== Myosin, heavy chain 10, non-muscle (myh10) in Danio rerio ==

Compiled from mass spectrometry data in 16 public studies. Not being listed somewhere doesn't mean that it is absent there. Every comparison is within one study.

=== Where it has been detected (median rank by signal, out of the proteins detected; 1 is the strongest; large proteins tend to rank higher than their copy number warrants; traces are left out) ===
  PAC2 cells [no. 28 of 6400 (1 study)]
  larval trunk [no. 170 of 5700 (1 study)]
  atrium [no. 190 of 5300 (1 study)]
  ventricle [no. 300 of 5000 (1 study)]
  embryo [no. 280 of 3800 (3 studies, 97 to 990)]
  testis [no. 250 of 1100 (1 study)]
  larva [no. 500 of 3700 (2 studies, 420 to 570)]
  eye [no. 530 of 2700 (1 study)]
  heart [no. 430 of 1200 (1 study)]
  liver [no. 1000 of 5200 (1 study)]
  endothelial cells [no. 870 of 2000 (1 study)]
  sperm [no. 2800 of 4700 (1 study)]

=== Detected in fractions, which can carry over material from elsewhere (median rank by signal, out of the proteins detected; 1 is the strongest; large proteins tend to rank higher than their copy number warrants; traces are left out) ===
  lens, cortex [no. 260 of 1600 (1 study)]
  skeletal muscle, mitochondria [no. 250 of 1100 (1 study)]
  lens, nucleus [no. 320 of 1500 (1 study)]